**Gallus gallus CWC22 (Pre-mRNA-splicing factor CWC22 homolog) [Q5ZKA3]**

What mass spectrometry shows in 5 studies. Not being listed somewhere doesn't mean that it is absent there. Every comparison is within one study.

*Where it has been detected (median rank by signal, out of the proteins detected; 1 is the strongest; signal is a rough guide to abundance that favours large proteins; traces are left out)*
chondrogenic micromass culture [rank 2000 of 5900 (1 study)]
bursa of Fabricius (Gallus gallus with Reticuloendotheliosis virus) [rank 2300 of 5600 (1 study)]
DT40 cells [rank 2400 of 5100 (2 studies, 2200 to 2600)]

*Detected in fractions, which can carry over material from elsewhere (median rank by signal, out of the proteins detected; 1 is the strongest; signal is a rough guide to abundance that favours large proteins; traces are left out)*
DT40 cells, chromatin [rank 1200 of 4200 (1 study)]

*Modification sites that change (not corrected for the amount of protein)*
S844 phosphorylation (F1NI57): 4 h incubation at 37.8 °C vs diapause [chicken embryos (blastoderm)]: 1.3× higher (n=3)
S844+S846 phosphorylation (F1NI57): 4 h incubation at 37.8 °C vs diapause [chicken embryos (blastoderm)]: 1.3× higher (n=3)